Title: Oryza sativa Os02g0103700, Os02g0103700 protein

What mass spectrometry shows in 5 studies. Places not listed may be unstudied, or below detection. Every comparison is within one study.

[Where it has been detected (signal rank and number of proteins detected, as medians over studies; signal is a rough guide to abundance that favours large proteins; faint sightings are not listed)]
- seed [no. 53 of 6000 (1 study)]
- leaf [no. 800 of 7500 (3 studies, 31 to 1100)]
- cultured cells [no. 1100 of 1900 (1 study)]
- seedling [no. 2500 of 4200 (1 study)]

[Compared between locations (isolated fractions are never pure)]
- Oryza sativa; seed vs leaf: 1.5× higher (n=3)